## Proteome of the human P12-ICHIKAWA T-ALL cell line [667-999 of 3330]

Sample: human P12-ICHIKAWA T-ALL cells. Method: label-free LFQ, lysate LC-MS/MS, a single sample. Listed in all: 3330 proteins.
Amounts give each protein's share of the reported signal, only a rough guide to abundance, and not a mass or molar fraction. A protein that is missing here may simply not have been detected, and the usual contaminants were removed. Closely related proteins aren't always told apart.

Alpha-centractin (ACTR1A): 0.022%; Small ribosomal subunit protein uS12 (RPS23): 0.022%; Peptidyl-prolyl cis-trans isomerase H (PPIH): 0.022%; Ubiquitin-like FUBI-ribosomal protein eS30 fusion protein (FAU): 0.022%; NAD(P) transhydrogenase, mitochondrial (NNT): 0.022%; Eukaryotic peptide chain release factor subunit 1 (ETF1): 0.022%; Eukaryotic translation initiation factor 4 gamma 2 (EIF4G2): 0.022%; Ubiquitin thioesterase OTUB1 (OTUB1): 0.022%; Myb-binding protein 1A (MYBBP1A): 0.022%; Vacuolar protein sorting-associated protein 35 (VPS35): 0.022%; Sterol carrier protein 2 (SCP2): 0.022%; Ubiquitin-conjugating enzyme E2 variant 1 (UBE2V1): 0.022%; Signal recognition particle 14 kDa protein (SRP14): 0.022%; Tyrosine-protein kinase BAZ1B (BAZ1B): 0.022%; EF-hand domain-containing protein D2 (EFHD2/EFHD1): 0.022%; Non-histone chromosomal protein HMG-17 (HMGN2/HMGN3): 0.022%.
Actin-related protein 2/3 complex subunit 5 (ARPC5): 0.022%; DAZ-associated protein 1 (DAZAP1): 0.022%; Pyruvate dehydrogenase E1 component subunit alpha, somatic form, mitochondrial (PDHA1/PDHA2): 0.022%; Thioredoxin reductase 1, cytoplasmic (TXNRD1): 0.022%; Cytosol aminopeptidase (LAP3): 0.022%; Delta(14)-sterol reductase LBR (LBR): 0.021%; U2 snRNP-associated SURP motif-containing protein (U2SURP): 0.021%; Condensin complex subunit 1 (NCAPD2): 0.021%; Programmed cell death protein 5 (PDCD5): 0.021%; ERO1-like protein alpha (ERO1A/ERO1B): 0.021%; Adenylosuccinate lyase (ADSL): 0.021%; Serine--tRNA ligase, cytoplasmic (SARS1): 0.021%; Cell division control protein 42 homolog (CDC42/RHOJ/RHOQ): 0.021%; Adenylate kinase 2, mitochondrial (AK2): 0.021%; Ras GTPase-activating-like protein IQGAP2 (IQGAP2): 0.021%; Glutathione S-transferase omega-1 (GSTO1): 0.021%.
Phenylalanine--tRNA ligase beta subunit (FARSB): 0.021%; Pre-mRNA-processing factor 6 (PRPF6): 0.021%; Large ribosomal subunit protein eL34 (RPL34): 0.021%; Dual specificity mitogen-activated protein kinase kinase 2 (MAP2K2): 0.021%; 26S proteasome regulatory subunit 6A (PSMC3): 0.021%; Kinesin-1 heavy chain (KIF5B): 0.021%; F-actin-capping protein subunit alpha-2 (CAPZA2): 0.021%; Paraspeckle component 1 (PSPC1): 0.021%; Peroxisomal multifunctional enzyme type 2 (HSD17B4): 0.021%; Tubulin alpha-1C chain (TUBA1C): 0.021%; Tyrosine-protein kinase ZAP-70 (ZAP70): 0.021%; Ran GTPase-activating protein 1 (RANGAP1): 0.021%; ATP-dependent RNA helicase DDX18 (DDX18): 0.021%; Ras-related C3 botulinum toxin substrate 2 (RAC2): 0.021%; Acetyl-CoA acetyltransferase, cytosolic (ACAT2): 0.021%; Zinc finger CCCH-type antiviral protein 1-like (ZC3HAV1L): 0.021%.
Peroxiredoxin-5, mitochondrial (PRDX5): 0.02%; Apoptosis inhibitor 5 (API5): 0.02%; Sorcin (SRI): 0.02%; Eukaryotic translation initiation factor 4B (EIF4B): 0.02%; Pinin (PNN): 0.02%; NSFL1 cofactor p47 (NSFL1C): 0.02%; Isocitrate dehydrogenase [NAD] subunit alpha, mitochondrial (IDH3A): 0.02%; Protein SGT1 homolog (SUGT1): 0.02%; U2 small nuclear ribonucleoprotein A' (SNRPA1): 0.02%; Nucleolar transcription factor 1 (UBTF): 0.02%; Prolyl endopeptidase (PREP): 0.02%; Protein CDV3 homolog (CDV3): 0.02%; DNA-directed RNA polymerase II subunit RPB2 (POLR2B): 0.02%; DnaJ homolog subfamily C member 13 (DNAJC13): 0.02%; Endoplasmic reticulum aminopeptidase 2 (ERAP2): 0.02%; 26S proteasome non-ATPase regulatory subunit 7 (PSMD7): 0.02%.
Synaptic vesicle membrane protein VAT-1 homolog (VAT1): 0.02%; Vesicle-fusing ATPase (NSF): 0.02%; 26S proteasome regulatory subunit 10B (PSMC6): 0.02%; Signal recognition particle subunit SRP72 (SRP72): 0.02%; CYFIP-related Rac1 interactor B (CYRIB): 0.02%; Cytosolic non-specific dipeptidase (CNDP2): 0.02%; WD40 repeat-containing protein SMU1 (SMU1): 0.019%; TAR DNA-binding protein 43 (TARDBP): 0.019%; Coronin-1C (CORO1C/CORO6): 0.019%; Cytochrome c oxidase subunit 5B, mitochondrial (COX5B): 0.019%; Peptidyl-prolyl cis-trans isomerase NIMA-interacting 1 (PIN1/PIN1P1): 0.019%; NAD-dependent malic enzyme, mitochondrial (ME2): 0.019%; Rho guanine nucleotide exchange factor 1 (ARHGEF1): 0.019%; Growth factor receptor-bound protein 2 (GRB2): 0.019%; Protein SEC13 homolog (SEC13): 0.019%; Large ribosomal subunit protein eL28 (RPL28): 0.019%.
Unconventional myosin-XVIIIa (MYO18A): 0.019%; Squalene synthase (FDFT1): 0.019%; 6-phosphogluconolactonase (PGLS): 0.019%; Glutamine--fructose-6-phosphate aminotransferase [isomerizing] 1 (GFPT1): 0.019%; mRNA turnover protein 4 homolog (MRTO4): 0.019%; Signal transducer and activator of transcription 1-alpha/beta (STAT1): 0.019%; Far upstream element-binding protein 3 (FUBP3): 0.019%; T-cell surface glycoprotein CD3 epsilon chain (CD3E): 0.019%; Transcription elongation factor SPT5 (SUPT5H): 0.019%; Transportin-1 (TNPO1): 0.019%; DnaJ homolog subfamily C member 7 (DNAJC7): 0.019%; Jupiter microtubule associated homolog 1 (JPT1): 0.019%; Apoptosis-inducing factor 1, mitochondrial (AIFM1): 0.019%; Methionine adenosyltransferase 2 subunit beta (MAT2B): 0.019%; Cytoplasmic FMR1-interacting protein 2 (CYFIP2): 0.018%; Rap1 GTPase-GDP dissociation stimulator 1 (RAP1GDS1): 0.018%.
Ataxin-2-like protein (ATXN2L): 0.018%; General vesicular transport factor p115 (USO1/DENND4C): 0.018%; Purine nucleoside phosphorylase (PNP): 0.018%; RNA-binding protein FXR1 (FXR1): 0.018%; Protein arginine N-methyltransferase 5 (PRMT5): 0.018%; Peptidyl-prolyl cis-trans isomerase FKBP3 (FKBP3): 0.018%; S-phase kinase-associated protein 1 (SKP1): 0.018%; Aconitate hydratase, mitochondrial (ACO2): 0.018%; Engulfment and cell motility protein 1 (ELMO1): 0.018%; Lysine-specific histone demethylase 1A (KDM1A): 0.018%; 26S proteasome non-ATPase regulatory subunit 12 (PSMD12): 0.018%; Drebrin-like protein (DBNL): 0.018%; Histidine--tRNA ligase, cytoplasmic (HARS1): 0.018%; RNA-binding protein 25 (RBM25): 0.018%; UV excision repair protein RAD23 homolog B (RAD23B): 0.018%; Ubiquitin-conjugating enzyme E2 L3 (UBE2L3): 0.018%.
Ubiquitin carboxyl-terminal hydrolase isozyme L5 (UCHL5): 0.018%; Nuclear pore complex protein Nup155 (NUP155): 0.018%; Annexin A5 (ANXA5): 0.018%; Polyadenylate-binding protein 2 (PABPN1/BCL2L2/PABPN1L): 0.018%; Elongin-B (ELOB): 0.018%; Transcriptional repressor p66-beta (GATAD2B): 0.018%; Activator of 90 kDa heat shock protein ATPase homolog 1 (AHSA1): 0.018%; PC4 and SFRS1-interacting protein (PSIP1): 0.018%; Dynamin-2 (DNM2): 0.018%; Dihydrolipoyl dehydrogenase, mitochondrial (DLD): 0.018%; Eukaryotic translation initiation factor 2A (EIF2A): 0.018%; WD repeat-containing protein 82 (WDR82): 0.018%; ATPase family AAA domain-containing protein 3A (ATAD3A/ATAD3C): 0.018%; Methionine aminopeptidase 2 (METAP2): 0.017%; E3 ubiquitin/ISG15 ligase TRIM25 (TRIM25): 0.017%; Isocitrate dehydrogenase [NAD] subunit beta, mitochondrial (IDH3B): 0.017%.
Large ribosomal subunit protein P1 (RPLP1): 0.017%; Replication protein A 14 kDa subunit (RPA3): 0.017%; Coatomer subunit gamma-1 (COPG1): 0.017%; 26S proteasome non-ATPase regulatory subunit 14 (PSMD14): 0.017%; Nucleobindin-2 (NUCB2): 0.017%; Serine/threonine-protein phosphatase 5 (PPP5C): 0.017%; Coatomer subunit delta (ARCN1): 0.017%; CapZ-interacting protein (RCSD1): 0.017%; Cysteine and histidine-rich domain-containing protein 1 (CHORDC1): 0.017%; Vesicle-associated membrane protein-associated protein A (VAPA): 0.017%; Farnesyl pyrophosphate synthase (FDPS): 0.017%; PHD finger-like domain-containing protein 5A (PHF5A): 0.017%; Electron transfer flavoprotein subunit beta (ETFB): 0.017%; Small nuclear ribonucleoprotein E (SNRPE): 0.017%; Transcription elongation regulator 1 (TCERG1): 0.017%; Dynein light chain 1, cytoplasmic (DYNLL1): 0.017%.
Transmembrane emp24 domain-containing protein 10 (TMED10): 0.017%; Alkyldihydroxyacetonephosphate synthase, peroxisomal (AGPS): 0.017%; DnaJ homolog subfamily C member 8 (DNAJC8): 0.017%; Retinoblastoma-associated protein (RB1): 0.017%; Serine/arginine-rich splicing factor 9 (SRSF9): 0.017%; Destrin (DSTN): 0.017%; SAM and SH3 domain-containing protein 3 (SASH3): 0.017%; Mitochondrial import receptor subunit TOM40 homolog (TOMM40): 0.017%; Coiled-coil-helix-coiled-coil-helix domain-containing protein 2 (CHCHD2): 0.017%; Exportin-7 (XPO7): 0.017%; Exportin-5 (XPO5): 0.017%; Ras-related protein Rab-6A (RAB6A/RAB6B/RAB6C): 0.017%; Proteasome subunit beta type-3 (PSMB3): 0.017%; Exosome RNA helicase MTR4 (MTREX): 0.016%; RNA cytidine acetyltransferase (NAT10): 0.016%; SWI/SNF-related matrix-associated actin-dependent regulator of chromatin subfamily E member 1 (SMARCE1): 0.016%.
DNA-directed RNA polymerase II subunit RPB1 (POLR2A): 0.016%; Glutaredoxin-1 (GLRX): 0.016%; Cytochrome c oxidase subunit 6B1 (COX6B1): 0.016%; Protein PML (PML): 0.016%; Small glutamine-rich tetratricopeptide repeat-containing protein alpha (SGTA): 0.016%; Cytochrome c oxidase subunit 6C (COX6C): 0.016%; Protein tyrosine phosphatase type IVA 2 (PTP4A2): 0.016%; Spermidine synthase (SRM): 0.016%; ATP-dependent RNA helicase DDX39A (DDX39A): 0.016%; ATP-dependent RNA helicase DDX42 (DDX42): 0.016%; LIM and SH3 domain protein 1 (LASP1/NEBL): 0.016%; SH3 domain-binding glutamic acid-rich-like protein 3 (SH3BGRL3): 0.016%; MARCKS-related protein (MARCKSL1): 0.016%; Replication factor C subunit 5 (RFC5): 0.016%; Ras GTPase-activating protein-binding protein 2 (G3BP2): 0.016%; Eukaryotic translation initiation factor 1A, Y-chromosomal (EIF1AY): 0.016%.
Rho guanine nucleotide exchange factor 2 (ARHGEF2): 0.016%; Serine/threonine-protein kinase 26 (STK26/STK25): 0.016%; Mitogen-activated protein kinase 1 (MAPK1): 0.016%; Ras-related protein Rab-5C (RAB5C): 0.016%; Sodium/potassium-transporting ATPase subunit beta-3 (ATP1B3): 0.016%; Annexin A11 (ANXA11/ANXA13): 0.016%; Core-binding factor subunit beta (CBFB): 0.016%; Serine/threonine-protein kinase OSR1 (OXSR1): 0.016%; Probable ATP-dependent RNA helicase DDX23 (DDX23): 0.016%; Thioredoxin-related transmembrane protein 1 (TMX1): 0.015%; CCHC-type zinc finger nucleic acid binding protein (CNBP): 0.015%; Hexokinase-1 (HK1/HKDC1): 0.015%; Protein PRRC2C (PRRC2C): 0.015%; Drebrin (DBN1): 0.015%; Splicing factor 3B subunit 5 (SF3B5): 0.015%; cAMP-dependent protein kinase type I-alpha regulatory subunit (PRKAR1A): 0.015%.
Septin-1 (SEPTIN1): 0.015%; Lymphoid enhancer-binding factor 1 (LEF1/TCF7L2): 0.015%; RNA-binding protein with serine-rich domain 1 (RNPS1): 0.015%; Dolichyl-diphosphooligosaccharide--protein glycosyltransferase 48 kDa subunit (DDOST): 0.015%; Calcium homeostasis endoplasmic reticulum protein (CHERP): 0.015%; Ena/VASP-like protein (EVL): 0.015%; Ribonucleoprotein PTB-binding 1 (RAVER1): 0.015%; Tubulin--tyrosine ligase-like protein 12 (TTLL12): 0.015%; Dihydrolipoyllysine-residue acetyltransferase component of pyruvate dehydrogenase complex, mitochondrial (DLAT): 0.015%; TATA-binding protein-associated factor 2N (TAF15): 0.015%; CCR4-NOT transcription complex subunit 1 (CNOT1): 0.015%; Proteasome subunit beta type-4 (PSMB4): 0.015%; Tumor protein D52 (TPD52): 0.015%; COP9 signalosome complex subunit 4 (COPS4): 0.015%; 1-phosphatidylinositol 4,5-bisphosphate phosphodiesterase gamma-1 (PLCG1): 0.015%; Voltage-gated potassium channel subunit beta-2 (KCNAB2/KCNAB1): 0.015%.
Hsp70-binding protein 1 (HSPBP1): 0.015%; Integrin beta-2 (ITGB2): 0.015%; Mesencephalic astrocyte-derived neurotrophic factor (MANF): 0.015%; Titin (TTN): 0.015%; Serine/arginine-rich splicing factor 5 (SRSF5): 0.015%; Cysteine and glycine-rich protein 1 (CSRP1): 0.015%; ATP-dependent RNA helicase DDX19A (DDX19A/DDX19B/DDX25): 0.015%; Transcription factor A, mitochondrial (TFAM): 0.015%; Phosphoglucomutase-1 (PGM1): 0.015%; Serine/arginine-rich splicing factor 11 (SRSF11): 0.015%; Reticulon-4 (RTN4): 0.015%; Phenylalanine--tRNA ligase alpha subunit (FARSA): 0.014%; Annexin A7 (ANXA7): 0.014%; Tryptophan--tRNA ligase, cytoplasmic (WARS1): 0.014%; E3 ubiquitin-protein ligase UBR4 (UBR4): 0.014%; Sorbitol dehydrogenase (SORD): 0.014%.
N-alpha-acetyltransferase 10 (NAA10/NAA11): 0.014%; Nuclear cap-binding protein subunit 1 (NCBP1): 0.014%; Large proline-rich protein BAG6 (BAG6): 0.014%; Glutathione synthetase (GSS): 0.014%; DnaJ homolog subfamily A member 2 (DNAJA2): 0.014%; dCTP pyrophosphatase 1 (DCTPP1): 0.014%; Uridine 5'-monophosphate synthase (UMPS): 0.014%; Aflatoxin B1 aldehyde reductase member 2 (AKR7A2/AKR7L/AKR7A3): 0.014%; U4/U6.U5 tri-snRNP-associated protein 1 (SART1): 0.014%; Thioredoxin domain-containing protein 17 (TXNDC17): 0.014%; Mitochondrial import receptor subunit TOM70 (TOMM70): 0.014%; Glutamine synthetase (GLUL): 0.014%; Glutaminase kidney isoform, mitochondrial (GLS): 0.014%; U6 snRNA-associated Sm-like protein LSm2 (LSM2): 0.014%; Actin-related protein 2/3 complex subunit 4 (ARPC4): 0.014%; Tetratricopeptide repeat protein 1 (TTC1): 0.014%.
Runt-related transcription factor 1 (RUNX1): 0.014%; Methylosome protein WDR77 (WDR77): 0.014%; Condensin complex subunit 2 (NCAPH): 0.014%; F-box-like/WD repeat-containing protein TBL1XR1 (TBL1XR1): 0.014%; 17S U2 SnRNP complex component HTATSF1 (HTATSF1): 0.014%; Splicing factor 3B subunit 6 (SF3B6): 0.014%; Calpain-1 catalytic subunit (CAPN1): 0.014%; Small ubiquitin-related modifier 1 (SUMO1): 0.014%; High mobility group nucleosome-binding domain-containing protein 5 (HMGN5): 0.014%; Guanine nucleotide-binding protein G(I)/G(S)/G(T) subunit beta-2 (GNB2): 0.014%; ATP synthase peripheral stalk subunit F6, mitochondrial (ATP5PF): 0.014%; Luc7-like protein 3 (LUC7L3): 0.014%; Phosphopentomutase (PGM2): 0.014%; Nucleolar and coiled-body phosphoprotein 1 (NOLC1): 0.014%; Transducin beta-like protein 3 (TBL3): 0.014%; Nicotinamide phosphoribosyltransferase (NAMPT): 0.014%.
Translin (TSN): 0.014%; B-cell receptor-associated protein 31 (BCAP31): 0.014%; C-terminal-binding protein 1 (CTBP1): 0.014%; Cell growth-regulating nucleolar protein (LYAR): 0.014%; SH2 domain-containing protein 1A (SH2D1A): 0.014%; Protein SON (SON): 0.014%; U1 small nuclear ribonucleoprotein A (SNRPA): 0.014%; Coatomer subunit epsilon (COPE): 0.013%; Small acidic protein (SMAP): 0.013%; Vacuolar protein sorting-associated protein 4B (VPS4B): 0.013%; Zinc finger RNA-binding protein (ZFR): 0.013%; La-related protein 1 (LARP1/LARP1B): 0.013%; Exportin-T (XPOT): 0.013%; 26S proteasome non-ATPase regulatory subunit 10 (PSMD10): 0.013%; EH domain-containing protein 1 (EHD1): 0.013%; Serine/threonine-protein kinase VRK1 (VRK1): 0.013%.
Cytoplasmic dynein 1 intermediate chain 2 (DYNC1I2): 0.013%; Acylamino-acid-releasing enzyme (APEH): 0.013%; Sarcoplasmic/endoplasmic reticulum calcium ATPase 2 (ATP2A2/ATP2A1): 0.013%; RNA-binding protein 12 (RBM12): 0.013%; Glutaredoxin-3 (GLRX3): 0.013%; Kinectin (KTN1/MARF1): 0.013%; SRSF protein kinase 1 (SRPK1/SRPK3): 0.013%; Replication factor C subunit 2 (RFC2): 0.013%; 26S proteasome non-ATPase regulatory subunit 8 (PSMD8): 0.013%; Importin subunit alpha-3 (KPNA4): 0.013%; Low molecular weight phosphotyrosine protein phosphatase (ACP1): 0.013%; ATP-dependent 6-phosphofructokinase, liver type (PFKL): 0.013%; Medium-chain specific acyl-CoA dehydrogenase, mitochondrial (ACADM): 0.013%; Cell division cycle and apoptosis regulator protein 1 (CCAR1): 0.013%; Pescadillo homolog (PES1): 0.013%; Proteasome subunit alpha type-2 (PSMA2): 0.013%.
Pre-mRNA-processing factor 40 homolog A (PRPF40A/PRPF40B): 0.013%; Calumenin (CALU): 0.013%; Very-long-chain enoyl-CoA reductase (TECR): 0.013%; Adapter SH3BGRL (SH3BGRL): 0.013%; Calcium-regulated heat-stable protein 1 (CARHSP1): 0.013%; Eukaryotic translation initiation factor 3 subunit H (EIF3H): 0.013%; Dynamin-1-like protein (DNM1L): 0.013%; NADH-ubiquinone oxidoreductase 75 kDa subunit, mitochondrial (NDUFS1): 0.013%; Sideroflexin-1 (SFXN1): 0.013%; Cohesin subunit SA-2 (STAG2/STAG3): 0.013%; E3 ubiquitin-protein ligase RNF213 (RNF213): 0.013%; Peroxiredoxin-4 (PRDX4): 0.013%; ADP-sugar pyrophosphatase (NUDT5): 0.013%; Non-histone chromosomal protein HMG-14 (HMGN1): 0.013%; Ubiquitin carboxyl-terminal hydrolase 5 (USP5): 0.013%; Structural maintenance of chromosomes flexible hinge domain-containing protein 1 (SMCHD1): 0.013%.
Acyl carrier protein, mitochondrial (NDUFAB1): 0.013%; Nuclear pore complex protein Nup205 (NUP205): 0.013%; Nardilysin (NRDC): 0.013%; Histone deacetylase 2 (HDAC2): 0.013%; Ubiquitin-like modifier-activating enzyme 6 (UBA6): 0.013%; Methylosome subunit pICln (CLNS1A): 0.013%; Cytochrome b5 type B (CYB5B): 0.013%; COP9 signalosome complex subunit 6 (COPS6): 0.012%; Sorting nexin-1 (SNX1): 0.012%; Ras-related protein Rab-14 (RAB14): 0.012%; BUB3-interacting and GLEBS motif-containing protein ZNF207 (ZNF207): 0.012%; Nuclear pore complex protein Nup153 (NUP153): 0.012%; GrpE protein homolog 1, mitochondrial (GRPEL1): 0.012%; Prefoldin subunit 5 (PFDN5): 0.012%; Tubulin alpha-1A chain (TUBA1A/TUBA3E): 0.012%; ATP-binding cassette sub-family D member 3 (ABCD3): 0.012%.
RNA transcription, translation and transport factor protein (RTRAF): 0.012%; Replication factor C subunit 4 (RFC4): 0.012%; Guanine nucleotide-binding protein G(s) subunit alpha isoforms short (GNAS): 0.012%; Crk-like protein (CRKL): 0.012%; Replication factor C subunit 3 (RFC3): 0.012%; RNA cytosine C(5)-methyltransferase NSUN2 (NSUN2): 0.012%; Dynactin subunit 2 (DCTN2): 0.012%; Acetyl-CoA acetyltransferase, mitochondrial (ACAT1): 0.012%; Bleomycin hydrolase (BLMH): 0.012%; Zinc finger CCCH-type antiviral protein 1 (ZC3HAV1): 0.012%; Ribonuclease H2 subunit A (RNASEH2A): 0.012%; Protein kinase C alpha type (PRKCA/PRKCG): 0.012%; Eukaryotic translation initiation factor 3 subunit J (EIF3J): 0.012%.